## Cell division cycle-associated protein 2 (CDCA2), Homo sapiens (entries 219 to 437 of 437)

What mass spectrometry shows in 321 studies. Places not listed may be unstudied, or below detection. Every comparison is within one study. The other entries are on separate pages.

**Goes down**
- human A431 epidermoid carcinoma cells | gefitinib (48 h) vs untreated, both with control siRNA | 1.4x (n=3)
- human A549 lung adenocarcinoma cells | bleomycin (60 ug/mL, 72 h) vs DMSO control | quantified only in DMSO control (n=5)
- human A549 lung epithelial cells | A. baumannii outer membrane vesicles (100 μg/ml, 3 h) vs PBS | 1.5x (n=5)
- human A549 lung adenocarcinoma cells | dexamethasone (1 µM, 48 h) vs untreated | 2x (n=4)
- human A549 lung carcinoma cells | cisplatin vs dimethylformamide vehicle | 2.8x (n=5)
- human A549-ACE2 cells | tubercidin vs DMSO, SARS-CoV infected | quantified only in SARS-CoV DMSO (n=4)
- human A549-ACE2 cells | tubercidin vs DMSO, SARS-CoV-2 infected | quantified only in SARS-CoV-2 DMSO (n=4)
- human Calu-3 cells | SARS-CoV-2 infection (24 h) vs mock | 1.4x (n=3)
- 10-week cortical organoids differentiated from human induced pluripotent stem cells vs human induced pluripotent stem cells (UCLiOO017-A-1 line) | cortical organoids (IDMA medium) vs undifferentiated iPSCs | quantified only in iPSC (n=3)
- cultured human cells (FamC set) | Torin vs DMSO | 1.5x (n=4)
- cultured human cells (FamB set) | Torin vs DMSO | 1.5x (n=4)
- human DU145 prostate cancer cells | menadione vs untreated | 1.5x (n=4)
- human DU145 prostate cancer cells | GC7 vs untreated | 1.5x (n=3)
- embryoid bodies differentiated from human hi12 iPSCs vs human hi12 induced pluripotent stem cells | embryoid bodies vs iPSCs | 1.4x (n=3)
- embryoid bodies differentiated from human H9 embryonic stem cells vs human H9 embryonic stem cells | embryoid body differentiation vs undifferentiated stem cells | 1.5x (n=3)
- embryoid bodies differentiated from human HS980 embryonic stem cells vs human HS980 embryonic stem cells | embryoid body differentiation vs undifferentiated stem cells | 2.1x (n=3)
- FACS-sorted erythroid cells from in vitro differentiation of human CD34+ hematopoietic stem and progenitor cells | orthochromatic stage vs polychromatophilic stage | 2x (n=4)
- patient-derived GNS166 glioma stem cells cultured as adherent neural stem cell cultures | 5 µM FRB44 vs untreated | 2.1x (n=4)
- patient-derived GNS166 glioma stem cells cultured as adherent neural stem cell cultures | 5 µM FRB56 vs untreated | 2.6x (n=4)
- human H460 lung cancer cells | TM9SF2 knockdown vs non-targeting shRNA control | 1.7x (n=3)
- human HCC827 lung adenocarcinoma cells | gefitinib-resistant HCC827/GR vs parental HCC827 | quantified only in HCC827 parental (n=3)
- human HCT116 cells with auxin-inducible degron-tagged UPF1 | auxin-induced UPF1 depletion (15 h) vs DMSO | 1.7x (n=5)
- human HCT116 cells with auxin-inducible degron-tagged UPF1 | auxin-induced UPF1 depletion (18 h) vs DMSO | 1.9x (n=5)
- human HCT116 cells with auxin-inducible degron-tagged UPF1 | auxin-induced UPF1 depletion (24 h) vs DMSO | 2x (n=4)
- human HEK293 cells | BI03058451 (1 µM, 24 h) vs DMSO | 1.4x (n=3)
- human HEK293 cells | cycloheximide (100 µg/ml, 24 h) vs DMSO | 1.4x (n=3)
- human HEK293T cells | 10-fold excess cysteine vs complete medium (24 h) | 1.5x (n=4)
- human HT-1080 fibrosarcoma cells | RSL3 vs vehicle (DMSO) | 1.5x (n=3)
- human HT-1080 cells | PSTK knockout vs wild type | 1.6x (n=5)
- human HT29 colorectal cancer cells | PHD2 and GSTP1 double knockout vs control | 2.6x (n=3)
- human Huh7 hepatoma cells | 10 mM FAC with copper vs untreated | 1.9x (n=4)
- NP-40-insoluble fraction of human IMR90 lung fibroblasts | replicative senescent vs proliferative | 1.8x (n=4)
- NP-40-insoluble fraction of human IMR90 lung fibroblasts | replicative senescent vs proliferative, both ATP-supplemented | 2.8x (n=4)
- total lysate of human IMR90 lung fibroblasts | replicative senescent vs proliferative | quantified only in Proliferative (n=4)
- proliferative early-passage human IMR90 lung fibroblasts | Inflachromene (5 days) vs untreated | quantified only in untreated (n=3)
- proliferative early-passage human IMR90 lung fibroblasts | DMAG-17 (3 days) vs untreated | 1.9x (n=3)
- proliferative early-passage human IMR90 lung fibroblasts | serum starvation (0.01% FBS, 1 day) vs complete medium | quantified only in untreated (n=3)
- proliferative early-passage human IMR90 lung fibroblasts | hydrogen peroxide (2 h, lysed 24 h later) vs untreated | quantified only in untreated (n=3)
- human IMR90 lung fibroblasts | replicative senescence vs proliferative cells | 2x (n=4)
- human IMR90 lung fibroblasts | replicative senescence vs proliferative | 1.6x (n=4)
- human IMR90 lung fibroblasts | replicative senescence vs proliferative, both treated with 8 uM Bortezomib for 4 h | 1.6x (n=4)
- induced hepatocytes differentiated from human iPSCs in culture vs human induced pluripotent stem cells | induced hepatocytes vs iPSCs, both control | quantified only in iPSC control (n=5)
- human hiPSC-derived Ngn2-induced neurons vs human hiPSCs | Ngn2-induced neurons (18 days) vs hiPSCs | 44x (n=2)
- H9 human embryonic stem cells differentiating into induced neurons by NGN2 induction | day 1 vs day 0 of neuronal differentiation | 1.4x (n=2)
- H9 human embryonic stem cells differentiating into induced neurons by NGN2 induction | day 2 vs day 0 of neuronal differentiation | 2x (n=2)
- H9 human embryonic stem cells differentiating into induced neurons by NGN2 induction | day 4 vs day 0 of neuronal differentiation | 3.1x (n=2)
- H9 human embryonic stem cells differentiating into induced neurons by NGN2 induction | day 6 vs day 0 of neuronal differentiation | 2.9x (n=2); this study has 3 more such comparisons
- human iPSC-derived cells carrying doxycycline-inducible NGN2, cultured feeder-free | day 7 of neuronal induction vs undifferentiated iPSCs | quantified only in iPSC (n=3)
- human iPSC-derived cells carrying doxycycline-inducible NGN2, cultured feeder-free | day 14 of neuronal induction vs undifferentiated iPSCs | 20x (n=3)
- human iPSC-derived cardiomyocytes | day 60 vs day 5 of maturation, wild type | 4.3x (n=3)
- human induced pluripotent stem cells differentiated into keratinocytes in culture | day 17 of differentiation vs day 0 | 5.5x (n=5)
- human KOLF2.1J iPSCs differentiated into neurons in culture | day 3 of neuronal differentiation vs undifferentiated iPSCs | 2.7x (n=5)
- human KOLF2.1J iPSCs differentiated into neurons in culture | day 7 of neuronal differentiation vs undifferentiated iPSCs | 4.2x (n=5)
- human KOLF2.1J iPSCs differentiated into neurons in culture | day 10 of neuronal differentiation vs undifferentiated iPSCs | 8.3x (n=5)
- human KOLF2.1J iPSCs differentiated into neurons in culture | day 14 of neuronal differentiation vs undifferentiated iPSCs | 14x (n=5); this study has 2 more such comparisons
- human NGN3-inducible iPSC-derived neurons (NGN3m line) differentiated in culture | day 3 vs day 0 of doxycycline-induced NGN3 differentiation | 2.2x (n=3)
- human NGN3-inducible iPSC-derived neurons (NGN3m line) differentiated in culture | day 5 vs day 0 of doxycycline-induced NGN3 differentiation | quantified only in Day 0 (n=3)
- human NGN3-inducible iPSC-derived neurons (NGN3m line) differentiated in culture | day 5 vs day 3 of doxycycline-induced NGN3 differentiation | quantified only in Day 3 (n=3)
- human Ff-I01 iPSCs differentiated into hepatocyte-like cells in 2D culture | day 4 of differentiation vs day 0 iPSCs | 3.9x (n=2)
- human Ff-I01 iPSCs differentiated into hepatocyte-like cells in 2D culture | day 7 of differentiation vs day 0 iPSCs | 2x (n=3)
- human Ff-I01 iPSCs differentiated into hepatocyte-like cells in 2D culture | day 9 of differentiation vs day 0 iPSCs | 1.6x (n=3)
- human Ff-I01 iPSCs differentiated into hepatocyte-like cells in 2D culture | day 11 of differentiation vs day 0 iPSCs | 2.7x (n=3); this study has 3 more such comparisons
- human K029A melanoma cells | pitavastatin (24 h) vs DMSO, in BRAF-inhibitor resistant cells | 1.7x (n=3)
- chronically BRAF-inhibitor adapted human K029A melanoma cells | pitavastatin (24 h) vs DMSO, in LacZ-expressing cells | 1.5x (n=3)
- human K562 cells with SNORD98 gene inactivated | PMA vs untreated, in SNORD98-inactivated cells | quantified only in SNORD98 KO untreated (n=4)
- immortalized human KM155C25 skeletal muscle satellite cells | differentiation day 1 (24 h) vs proliferating myoblasts (day -1) | 2.2x (n=3)
- human LNCaP cells | compound T (48 h) vs DMSO | 3.4x (n=3)
- human MCF7 breast cancer cells | long-term estrogen-deprived (LTED) cells in their own estrogen-free medium vs parental cells in normal medium | 1.5x (n=3)
- human MCF7 breast cancer cells | long-term estrogen deprivation vs parental regular medium | 1.7x (n=3)
- human MDA-MB-231 breast cancer cells | CD44 siRNA knockdown vs control | 1.3x (n=3)
- human MDA-MB-231 breast cancer cells | palbociclib (7 days) vs DMSO, in serum-containing medium | 1.6x (n=2)
- human MDA-MB-231 breast cancer cells | palbociclib (7 days) vs DMSO, serum-free medium for the last 24 h | 1.4x (n=3)
- human MIA PaCa-2 pancreatic cancer cells | JPH203 vs untreated | 1.6x (n=3)
- human MM.1S multiple myeloma cells | palbociclib (24 h) vs DMSO | 1.6x (n=2)
- human MM.1S multiple myeloma cells | YKL-06-102 (24 h) vs DMSO | 1.4x (n=2)
- human NB1 neuroblastoma cells | ALKAL2 with lorlatinib vs ALKAL2 alone, 24 h | 1.6x (n=2)
- human NCI-H1944 lung adenocarcinoma cells | IFN-γ (24 h) vs no IFN-γ, both with PTP4A1 siRNA | 1.4x (n=3)
- human NCI-H1944 lung adenocarcinoma cells | IFN-γ (48 h) vs no IFN-γ, both with PTP4A1 siRNA | 1.6x (n=3)
- human NCI-H660 cells | compound T (48 h) vs DMSO | 1.6x (n=3)
- human OCI-Ly18 diffuse large B cell lymphoma cells | DOT1L inhibitor plus EZH2 inhibitor vs DMSO | 1.8x (n=4)
- human OMM2.5 uveal melanoma cells expressing Cas9 with a doxycycline-inducible CDS2 sgRNA | doxycycline-induced CDS2 knockout vs DMSO vehicle | 2.6x (n=3)
- human PANC-1 pancreatic cancer cells | RMC-7977 (24 h) vs DMSO | 2.3x (n=3)
- human PANC-1 pancreatic cancer cells | RMC-7977 (168 h) vs DMSO | 3.4x (n=3)
- human RC-K8 lymphoma cell clones | ZNF217 knockout vs wild type | 2.2x (n=4)
- human SH-SY5Y neuroblastoma cells | differentiation for 10 days vs undifferentiated, wild type | quantified only in WT undifferentiated (n=3)
- human SKBR3 cells | 10-fold excess cysteine vs complete medium (24 h) | 1.9x (n=3)
- human pluripotent stem cells differentiating into cerebral organoids | 4 days vs 0 min of differentiation | 1.3x (n=4)
- human pluripotent stem cells differentiating into cerebral organoids | 8 days vs 0 min of differentiation | 1.6x (n=4)
- human SW1222 colorectal cancer cells | hypoxia vs normoxia, both at pH 6.4 | 2.8x (n=3)
- human SW1222 colorectal cancer cells | acidic pH 6.4 vs pH 7.4, both in hypoxia | 2.6x (n=3)
- human THP-1 cells | Semliki Forest virus infection vs mock | 1.6x (n=4)
- human U1 promonocytic cells latently infected with HIV-1 | DON vs untreated | 1.5x (n=3)
- human U1 promonocytic cells latently infected with HIV-1 | DON plus prostratin vs untreated | 1.5x (n=3)
- human U2OS osteosarcoma cells | Nutlin-3a (24 h) vs DMSO, in parental cells | 6.5x (n=10)
- human U2OS osteosarcoma cells | Nutlin-3a (24 h) vs DMSO, in RFX7 knock-out cells | 4.5x (n=10)
- human VL-17A cells (HepG2 derivative overexpressing alcohol dehydrogenase and CYP2E1) | 100 mM ethanol for 48 h vs untreated | 2x (n=5)

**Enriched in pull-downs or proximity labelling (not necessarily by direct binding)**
- streptavidin pull-downs of biotinylated proteins from human A549 cells expressing BRD9-TurboID vs streptavidin pull-downs of biotinylated proteins from human A549 cells expressing mCherry-TurboID | BRD9-TurboID vs mCherry-TurboID control | 3.1x (n=3)
- co-immunoprecipitations from human A549-ACE2 cells | anti-SND1 pull-down vs IgG, uninfected cells | 2.2x (n=2)
- co-immunoprecipitations from human A549-ACE2 cells | anti-SND1 pull-down vs IgG, SARS-CoV-2 infected cells | 2.5x (n=2)
- anti-HA pull-downs from formaldehyde-crosslinked human HAP1 cells | SRBD1-HA pull-down vs parental cells without HA tag | 7.6x (n=4)
- Strep-Tactin pull-downs from human HEK293 Flp-In T-REx cells stably expressing Strep-HA tagged bait proteins | PP1alpha pull-down vs GFP alone | quantified only in PP1alpha bait (n=3)
- streptavidin pull-downs from human HEK293 cells | EHMT2-BirA*Flag pull-down vs BirA*Flag alone | 8.4x (n=3)
- streptavidin pull-downs from human HEK293 cells | tLT330-BirA*Flag pull-down vs BirA*Flag alone | 16x (n=3)
- streptavidin pull-downs of biotinylated proteins from human HEK293T cells | N-terminal BirA-PAX3-FOXO1 proximity labelling vs BirA alone | quantified only in N-BirA PAX3-FOXO1 (n=4)
- human 293T cells | organic solvent extraction of cross-linked nucleic acid-protein complexes vs total cell lysate | 3.5x (n=3)
- anti-FLAG pull-downs from human HEK293T cells | FLAG-Nup50 (aa 1-120) pull-down vs empty vector | quantified only in FLAG-Nup50 1-120 (n=3)
- anti-GFP pull-downs from human HEK293T cells transiently expressing GFP-fusion proteins | GFP-TRIB3 pull-down vs GFP alone | quantified only in TRIB3 WT (n=3)
- anti-GFP pull-downs from human HEK293T cells transiently expressing GFP-fusion proteins | GFP-TRIB3 N-terminal deletion pull-down vs GFP alone | quantified only in TRIB3 dN (n=3)
- anti-GFP pull-downs from human HEK293T cells transiently expressing GFP-fusion proteins | GFP-TRIB3 C-terminal deletion pull-down vs GFP alone | quantified only in TRIB3 dC (n=3)
- BioID streptavidin pull-downs from human HEK293T cells | TRMT112-BirA* pull-down vs eGFP-BirA* | 2.4x (n=5)
- streptavidin-bead pull-downs from human HEK293T cell lysate | nucleosome pull-down vs empty beads | quantified only in nucleosome (n=3)
- streptavidin-bead pull-downs from human HEK293T cell lysate | chromatosome (unmodified H1.2) pull-down vs empty beads | quantified only in chromatosome unmodified (n=3)
- streptavidin pull-downs of biotinylated proteins from human HEK293T cells expressing miniTurbo fusions | MAFG miniTurbo pull-down (DMSO) vs NLS-miniTurbo control | 9.8x (n=2)
- anti-FLAG pull-downs from nuclear extract of human induced pluripotent stem cells | MBD3-3xFLAG pull-down vs untagged control pull-down | quantified only in MBD3-FLAG (n=3)
- ChIP pull-downs of crosslinked chromatin from human Jurkat cells | MYB ChIP vs IgG ChIP, both DMSO-treated | 2.6x (n=4)
- neutravidin pull-downs of biotinylated proteins from human NB4 cells expressing BirA ligase | C/EBPα p42-BirA vs BirA alone | 5.3x (n=8)
- human NCI-H69 small cell lung cancer cells | EZH2 ProtA-TurboID vs IgG control, after DMSO | 2.2x (n=3)
- streptavidin pull-downs of biotinylated proteins from human RKO cells expressing TurboID-TRIM52 vs streptavidin pull-downs of biotinylated proteins from human RKO cells expressing TurboID-EGFP | TurboID-TRIM52 pull-down vs TurboID-EGFP pull-down, both untreated | 2.8x (n=3)
- streptavidin pull-downs from human RPMI8226 cells expressing TurboID-CSN5 | TurboID-CSN5 with biotin vs without biotin | 2.8x (n=3)
- anti-FLAG pull-downs from human SW620 colon cancer cells | Flag-Tet2CD pull-down vs empty vector pull-down | 2x (n=3, technical repeats)
- streptavidin pull-downs after antibody-targeted ProtA-Turbo biotinylation in human U937 cells | H3K9me3-targeted ProtA-Turbo vs IgG-targeted control | 2.9x (n=3)

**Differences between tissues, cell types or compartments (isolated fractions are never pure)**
- Homo sapiens | cancer-associated fibroblasts vs cancer cell lines | 4.1x lower (n=3)
- Homo sapiens cultured cells | nucleus vs cytoplasm in mock-infected cells | quantified only in mock nucleus (n=4)
- Homo sapiens | fibroblasts vs iPSCs | 4.2x lower (n=3)
- Homo sapiens | foreskin fibroblasts vs H9 embryonic stem cells | 1.7x lower (n=3)
- Homo sapiens | foreskin fibroblasts vs HS980 embryonic stem cells | 2x lower (n=3)
- Homo sapiens HEK293F cells | nuclear fraction vs cytoplasmic fraction | quantified only in nucleus input (n=4)
- human HEK293T cells expressing cleavable epitope-tagged SEC61b | microsomes vs cell lysate | 1.4x lower (n=3)
- Homo sapiens | HT-29 cells vs iPSCs | 3.3x lower (n=3)
- Homo sapiens | HUVECs vs iPSCs | quantified only in iPSC (n=3)
- human neural stem cells | nucleus vs whole cell input | 2.6x higher (n=4)
- human neural stem cells | nucleus vs cytosol | 4x higher (n=4)
- Homo sapiens | RKO cells vs iPSCs | 2.7x lower (n=3)
- Homo sapiens | skull vs pelvis | 1.9x higher (n=15)

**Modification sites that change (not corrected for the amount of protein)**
- K85 acetylation (Q69YH5): human HAP1 cells | HDAC3 knockout with catalytically inactive HDAC3 vs wild type | 1.5x higher (n=3)
- S1000 phosphorylation (Q69YH5): human pancreatic ductal adenocarcinoma cells | copanlisib plus subasumstat (24 h) vs vehicle control (24 h) | 1.5x lower (n=3)
- S1000 phosphorylation (Q69YH5): human RC-K8 lymphoma cell clones | ZNF217 knockout vs wild type | 2.4x lower (n=4)
- S120 phosphorylation (Q69YH5): human A549 cells | HBSS starvation (1 h) vs fed DMEM | 2.1x lower (n=6)
- S120 phosphorylation (Q69YH5): human BL-2 Burkitt lymphoma cells | 30 min anti-IgM stimulation vs unstimulated, both with DMSO solvent | 2x lower (n=2)
- S126 phosphorylation (Q69YH5): human HaCaT cells | 10% serum (10 min) vs untreated | 9.4x lower (n=4)
- S131 phosphorylation (Q69YH5): human BT-474 cells | 10% serum (10 min) vs untreated | 2.3x lower (n=4)
- S210 phosphorylation (Q69YH5): human BL-2 Burkitt lymphoma cells | 30 min anti-IgM stimulation vs unstimulated, both with DMSO solvent | 1.5x lower (n=2)
- S210 phosphorylation (Q69YH5): human pancreatic ductal adenocarcinoma cells | copanlisib (24 h) vs vehicle control (24 h) | 1.8x lower (n=3)
- S291 phosphorylation (Q69YH5): human pancreatic ductal adenocarcinoma cells | copanlisib (24 h) vs vehicle control (24 h) | 1.9x lower (n=3)
- S291 phosphorylation (Q69YH5): human pancreatic ductal adenocarcinoma cells | copanlisib plus subasumstat (24 h) vs vehicle control (24 h) | 2x lower (n=3)
- S309 phosphorylation (Q69YH5): human A549 cells | HBSS starvation (1 h) vs fed DMEM | 1.8x lower (n=6)
- S309 phosphorylation (Q69YH5): human pancreatic ductal adenocarcinoma cells | copanlisib (24 h) vs vehicle control (24 h) | 3.2x lower (n=3)
- S309 phosphorylation (Q69YH5): human pancreatic ductal adenocarcinoma cells | copanlisib plus subasumstat (24 h) vs vehicle control (24 h) | 2.7x lower (n=3)
- S400 phosphorylation (Q69YH5): human MIA PaCa-2 pancreatic cancer cells | MRTX1257 (24 h) vs DMSO | 1.4x lower (n=4)
- S400 phosphorylation (Q69YH5): human pancreatic ductal adenocarcinoma cells | copanlisib plus subasumstat (24 h) vs vehicle control (24 h) | 1.6x lower (n=3)
- S400 phosphorylation (Q69YH5): human retinal pigment epithelial cells | USP7 inhibitor (2 h) vs untreated | 1.6x higher (n=3)
- S400 phosphorylation (Q69YH5): human retinal pigment epithelial cells | USP7 inhibitor (4 h) vs untreated | 1.7x higher (n=2)
- S400 phosphorylation (Q69YH5): human retinal pigment epithelial cells | okadaic acid vs untreated | 1.5x higher (n=3)
- S400 phosphorylation (Q69YH5): human pluripotent stem cells differentiating into cerebral organoids | 8 days vs 0 min of differentiation | 2x lower (n=4)
- S470 phosphorylation (Q69YH5): human A549 cells | HBSS starvation (1 h) vs fed DMEM | 1.7x lower (n=6)
- S470 phosphorylation (Q69YH5): human A549-ACE2 cells | SARS-CoV-2 infection (24 h) vs mock | 23x lower (n=3)
- S470 phosphorylation (Q69YH5): FACS-sorted erythroid cells from in vitro differentiation of human CD34+ hematopoietic stem and progenitor cells | orthochromatic stage vs polychromatophilic stage | 5.5x lower (n=4)
- S470 phosphorylation (Q69YH5): human NCI-H358 lung cancer cells | MRTX1257 (24 h) vs DMSO | 1.6x lower (n=4)
- S470 phosphorylation (Q69YH5): human MIA PaCa-2 pancreatic cancer cells | MRTX1257 (24 h) vs DMSO | 1.9x lower (n=4)
- S470 phosphorylation (Q69YH5): human MIA PaCa-2 cells | 10% serum (10 min) vs untreated | 2.3x lower (n=4)
- S470 phosphorylation (Q69YH5): human OVCAR5 ovarian cancer cells | cisplatin for 24 h vs untreated, V5 control cells | 2.1x lower (n=4)
- S591 phosphorylation (Q69YH5): human A549 cells | HBSS starvation (1 h) vs fed DMEM | 2.2x lower (n=6)
- S591 phosphorylation (Q69YH5): human DLD-1 cells | 10% serum (10 min) vs untreated | 1.8x higher (n=4)
- S591 phosphorylation (Q69YH5): human pancreatic ductal adenocarcinoma cells | copanlisib plus subasumstat (24 h) vs vehicle control (24 h) | 1.6x lower (n=3)
- S614 phosphorylation (Q69YH5): human BL-2 Burkitt lymphoma cells | 30 min anti-IgM stimulation vs unstimulated, both with DMSO solvent | 1.5x lower (n=2)
- S710 phosphorylation (Q69YH5): human 5637 bladder cancer cells | hypoxia and glucose deprivation vs normoxia and glucose-replete | quantified only in 5637 normoxia (n=3)
- S710 phosphorylation (Q69YH5): human BL-2 Burkitt lymphoma cells | 30 min anti-IgM stimulation vs unstimulated, both with DMSO solvent | 1.4x lower (n=2)
- S710 phosphorylation (Q69YH5): human MIA PaCa-2 pancreatic cancer cells | MRTX1257 (24 h) vs DMSO | 2x lower (n=4)
- S710 phosphorylation (Q69YH5): human PANC-1 pancreatic carcinoma cells | vvDD-IL2 vaccinia virus infection vs mock | 1.5x lower (n=4)
- S710 phosphorylation (Q69YH5): human pancreatic ductal adenocarcinoma cells | copanlisib (24 h) vs vehicle control (24 h) | 2.1x lower (n=3)
- S710 phosphorylation (Q69YH5): human pancreatic ductal adenocarcinoma cells | copanlisib plus subasumstat (24 h) vs vehicle control (24 h) | 2.1x lower (n=3)
- S710 phosphorylation (Q69YH5): human RPE1 epithelial cells | DYRK1B-SFB overexpression (doxycycline, 36 h) vs DYRK1B control line | 1.3x lower (n=2)
- S710 phosphorylation (Q69YH5): human SW837 colorectal cancer cells | MRTX1257 (72 h) vs DMSO | 1.6x lower (n=4)
- S726 phosphorylation (Q69YH5): human RC-K8 lymphoma cell clones | ZNF217 knockout vs wild type | 2x lower (n=4)
- S756 phosphorylation (Q69YH5): human OVCAR5 ovarian cancer cells | cisplatin for 24 h vs untreated, V5 control cells | 1.8x lower (n=4)
- S756 phosphorylation (Q69YH5): human OVCAR5 ovarian cancer cells | cisplatin for 24 h vs untreated, V5-CT45 cells | 2.2x lower (n=4)
- S756 phosphorylation (Q69YH5): human PANC-1 pancreatic carcinoma cells | vvDD-IL2 vaccinia virus infection vs mock | 3x lower (n=4)
- S756 phosphorylation (Q69YH5): human pancreatic ductal adenocarcinoma cells | copanlisib (24 h) vs vehicle control (24 h) | 2.1x lower (n=3)
- S756 phosphorylation (Q69YH5): human pancreatic ductal adenocarcinoma cells | copanlisib plus subasumstat (24 h) vs vehicle control (24 h) | 2.5x lower (n=3)
- S756 phosphorylation (Q69YH5): human retinal pigment epithelial cells | okadaic acid vs untreated | 1.5x lower (n=3)
- S756 phosphorylation (Q69YH5): human RPE-1 retinal pigment epithelial cells | DYRK1A(WT)-SFB overexpression vs parental | 2.2x lower (n=4)
- S756 phosphorylation (Q69YH5): human RPE-1 retinal pigment epithelial cells | kinase-dead DYRK1A(K188R)-SFB vs wild-type DYRK1A-SFB overexpression | 3.5x higher (n=4)
- S756 phosphorylation (Q69YH5): human pluripotent stem cells differentiating into cerebral organoids | 8 days vs 0 min of differentiation | 1.6x lower (n=4)
- S756 phosphorylation (Q69YH5): human U251 glioblastoma cells | 10 µM ALGERNON (72 h) vs untreated | 1.6x higher (n=4)
- S934 phosphorylation (Q69YH5): human NCI-H358 lung cancer cells | MRTX1257 (24 h) vs DMSO | 1.5x lower (n=4)
- S936 phosphorylation (Q69YH5): human cardiac myocytes (HCM) in culture | 10% serum (10 min) vs untreated | 8.1x lower (n=4)
- S936 phosphorylation (Q69YH5): human NCI-H358 lung cancer cells | MRTX1257 (24 h) vs DMSO | 1.8x lower (n=4)
- S936 phosphorylation (Q69YH5): human MIA PaCa-2 pancreatic cancer cells | MRTX1257 (24 h) vs DMSO | 1.5x lower (n=4)
- S936 phosphorylation (Q69YH5): human ML-1 cells | 10% serum (10 min) vs untreated | 1.6x lower (n=4)
- S936 phosphorylation (Q69YH5): human MM.1S multiple myeloma cells | 18 nM carfilzomib (24 h) vs DMSO | 8.2x lower (n=3)
- S936 phosphorylation (Q69YH5): human PANC-1 pancreatic carcinoma cells | vvDD-IL2 vaccinia virus infection vs mock | 1.8x lower (n=4)
- S936 phosphorylation (Q69YH5): human pancreatic ductal adenocarcinoma cells | copanlisib (24 h) vs vehicle control (24 h) | 2.7x lower (n=3)
- S936 phosphorylation (Q69YH5): human pancreatic ductal adenocarcinoma cells | copanlisib plus subasumstat (24 h) vs vehicle control (24 h) | 2.2x lower (n=3)
- S936 phosphorylation (Q69YH5): human RC-K8 lymphoma cell clones | ZNF217 knockout vs wild type | 2.8x lower (n=4)
- S936 phosphorylation (Q69YH5): human RPE-1 retinal pigment epithelial cells | DYRK1A(WT)-SFB overexpression vs parental | 3.5x lower (n=4)
- S936 phosphorylation (Q69YH5): human RPE-1 retinal pigment epithelial cells | kinase-dead DYRK1A(K188R)-SFB vs wild-type DYRK1A-SFB overexpression | 2.7x higher (n=4)
- S977 phosphorylation (Q69YH5): human DLD-1 cells | 10% serum (10 min) vs untreated | 1.6x higher (n=4)
- S977 phosphorylation (Q69YH5): human HaCaT cells | 10% serum (10 min) vs untreated | 2.3x higher (n=4)
- S977 phosphorylation (Q69YH5): human OVCAR5 ovarian cancer cells | cisplatin for 24 h vs untreated, V5 control cells | 2x lower (n=4)
- S977 phosphorylation (Q69YH5): human OVCAR5 ovarian cancer cells | cisplatin for 24 h vs untreated, V5-CT45 cells | 2.8x lower (n=4)
- S977 phosphorylation (Q69YH5): human PANC-1 pancreatic carcinoma cells | vvDD-IL2 vaccinia virus infection vs mock | 1.8x lower (n=4)
- S98 phosphorylation (Q69YH5): human A549 cells | HBSS starvation (1 h) vs fed DMEM | 1.9x lower (n=6)
- S98 phosphorylation (Q69YH5): human BL-2 Burkitt lymphoma cells | 30 min anti-IgM stimulation vs unstimulated, both with DMSO solvent | 2.7x lower (n=2)
- S98 phosphorylation (Q69YH5): human NCI-H358 lung cancer cells | MRTX1257 (24 h) vs DMSO | 1.3x lower (n=4)
- S98 phosphorylation (Q69YH5): human MIA PaCa-2 pancreatic cancer cells | MRTX1257 (24 h) vs DMSO | 2.1x lower (n=4)
- S98 phosphorylation (Q69YH5): human pancreatic ductal adenocarcinoma cells | copanlisib (24 h) vs vehicle control (24 h) | 2.4x lower (n=3)
- S98 phosphorylation (Q69YH5): human pancreatic ductal adenocarcinoma cells | copanlisib plus subasumstat (24 h) vs vehicle control (24 h) | 2.2x lower (n=3)
- S98 phosphorylation (Q69YH5): human retinal pigment epithelial cells | okadaic acid vs untreated | 1.3x lower (n=3)
- S98 phosphorylation (Q69YH5): human RPE1 epithelial cells | DYRK1B-SFB overexpression (doxycycline, 36 h) vs DYRK1B control line | 1.9x lower (n=2)
- S98 phosphorylation (Q69YH5): human RPE-1 retinal pigment epithelial cells | DYRK1A(WT)-SFB overexpression vs parental | 2.6x lower (n=4)
- S98 phosphorylation (Q69YH5): human RPE-1 retinal pigment epithelial cells | kinase-dead DYRK1A(K188R)-SFB vs wild-type DYRK1A-SFB overexpression | 2.5x higher (n=4)
- S98 phosphorylation (Q69YH5): human pluripotent stem cells differentiating into cerebral organoids | 8 days vs 0 min of differentiation | 1.4x lower (n=4)
- S98 phosphorylation (Q69YH5): human SW-480 colorectal adenocarcinoma cells | LB-100 (4 µM, 12 h) vs untreated | quantified only in LB-100 (n=4)
- S999 phosphorylation (Q69YH5): human RC-K8 lymphoma cell clones | ZNF217 knockout vs wild type | 1.9x lower (n=4)
- T294 phosphorylation (Q69YH5): human RPE1 epithelial cells | DYRK1B-SFB overexpression (doxycycline, 36 h) vs DYRK1B control line | 1.5x lower (n=2)
- T394 phosphorylation (Q69YH5): human HepG2 cells | 10% serum (10 min) vs untreated | 9.9x higher (n=4)
- T412 phosphorylation (Q69YH5): human DLD-1 cells | 10% serum (10 min) vs untreated | 1.8x lower (n=4)
- T419 phosphorylation (Q69YH5): human BL-2 Burkitt lymphoma cells | 30 min anti-IgM stimulation vs unstimulated, both with DMSO solvent | 4.1x lower (n=2)
- Y135 phosphorylation (Q69YH5): human DLD-1 cells | 10% serum (10 min) vs untreated | 5.5x lower (n=4)